# PE O-18:2_20:1

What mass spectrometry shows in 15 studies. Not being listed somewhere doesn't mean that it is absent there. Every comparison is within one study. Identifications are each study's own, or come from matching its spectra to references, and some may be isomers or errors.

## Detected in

  PANC-1 cells (Homo sapiens) | 2 studies
  HEK293 cells (Homo sapiens) | 1 study
  tongue (Homo sapiens) | 1 study
  MIA PaCa-2 cells (Homo sapiens) | 1 study
  RCC4 cells (Homo sapiens) | 1 study
  dorsolateral prefrontal cortex (Homo sapiens) | 1 study
  brain (Mesocricetus auratus) | 1 study
  brain (Mus musculus) | 1 study
  brown adipose tissue (Mus musculus) | 1 study
  eye (Mus musculus) | 1 study
  retina (Mus musculus) | 1 study
  liver (Mus musculus) | 1 study
  mPDAC1 cells (Mus musculus) | 1 study
  pancreatic cancer cells (Mus musculus) | 1 study
  bone marrow-derived macrophages (Mus musculus) | 1 study
  hippocampus (Rattus norvegicus) | 1 study
  gastrocnemius muscle (Rattus norvegicus) | 1 study
  lung (Rattus norvegicus) | 1 study
  optic chiasm (Xenopus laevis) | 1 study
  optic tectum (Xenopus laevis) | 1 study

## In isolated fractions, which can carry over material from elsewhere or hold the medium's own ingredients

  skeletal muscle, mitochondria (Mus musculus) | 1 study

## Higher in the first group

  outer layer of 3D spheroid vs 2D monolayer, in human HCT 116 colon carcinoma cells: 1.7× (n=4)
  gemcitabine-resistant vs control, in human Panc1 pancreatic ductal adenocarcinoma cells: 1.9× (n=3)
  lipid-depleted vs lipid-replete serum, in RPMI, in KrasG12D; Trp53-null mouse pancreatic ductal adenocarcinoma cells (mPDAC1) cultured in RPMI-1640: 5.7× (n=3)
  lipid-depleted vs lipid-replete serum, in TIFM, in KrasG12D; Trp53-null mouse pancreatic ductal adenocarcinoma cells (mPDAC1) cultured in TIFM: 2.3× (n=3)